Bacillus subtilis manP (PTS system mannose-specific EIIBCA component)

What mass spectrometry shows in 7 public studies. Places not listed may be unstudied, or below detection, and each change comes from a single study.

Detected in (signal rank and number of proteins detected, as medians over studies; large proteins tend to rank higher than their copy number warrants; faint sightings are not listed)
- cultured cells; rank 180 of 1700 (5 studies, 130 to 330)
- endospores; rank 96 of 140 (1 study)
- pellicle biofilm; rank 1500 of 2500 (1 study)

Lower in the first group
- Bacillus subtilis PY79 wild-type cells | 3% ethanol (60 min) vs untreated | 3.5-fold (n=3)
- Bacillus subtilis PY79 cells with clean deletion of rsbRA-rsbS and all other stressosome components | 3% ethanol (60 min) vs untreated, in stressosome deletion strain | 1.7-fold (n=3)
- Bacillus subtilis PY79 cells with stop codons in rsbRA and rsbS and deletion of other stressosome components | 3% ethanol (60 min) vs untreated, in rsbRA/rsbS stop-codon strain | 6.3-fold (n=3)
- Bacillus subtilis PY79 cells with clean deletion of rsbRA-rsbS and all other stressosome components vs Bacillus subtilis PY79 wild-type cells | stressosome component deletion vs wild type, untreated | 2.1-fold (n=3)
- Bacillus subtilis 168 cells grown in LB | transition phase vs late exponential phase, wild type | 2.3-fold (n=4)
- Bacillus subtilis 168 cells grown in LB | transition phase vs late exponential phase, ymcA deletion | 1.8-fold (n=4)
- Bacillus subtilis 168 cells grown in LB | transition phase vs late exponential phase, (p)ppGpp0 mutant | 1.5-fold (n=4)